**fat-7 (Delta(9)-fatty-acid desaturase fat-7), Caenorhabditis elegans**

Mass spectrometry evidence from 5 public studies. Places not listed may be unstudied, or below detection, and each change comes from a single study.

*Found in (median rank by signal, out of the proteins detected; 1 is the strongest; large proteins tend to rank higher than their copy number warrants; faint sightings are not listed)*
- intestine [no. 520 of 2100 (1 study)]
- whole body [no. 1100 of 5200 (2 studies, 480 to 1800)]
- L4 larva [no. 1400 of 6000 (1 study)]
- whole organism [no. 2200 of 5200 (2 studies, 1300 to 3100)]

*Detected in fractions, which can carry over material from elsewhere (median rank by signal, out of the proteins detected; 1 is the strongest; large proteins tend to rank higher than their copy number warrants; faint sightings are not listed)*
- L4 larva, mitochondria [no. 440 of 5900 (1 study)]

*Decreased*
- young adult Caenorhabditis elegans worms; vhl-1(ok161) mutant vs wild type: 16x (n=3)
- whole wild-type Caenorhabditis elegans worms grown on E. coli; metformin (100 mM) vs untreated, in wild-type worms: 2.6x (n=3)

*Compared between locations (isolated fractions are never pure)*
- Caenorhabditis elegans; gonad vs intestine, single-worm tissue: 63x lower (n=6)
- Caenorhabditis elegans; gonad vs intestine, tissue pooled from five worms: 140x lower (n=4)
- Caenorhabditis elegans; gonad vs intestine: quantified only in intestine (n=3)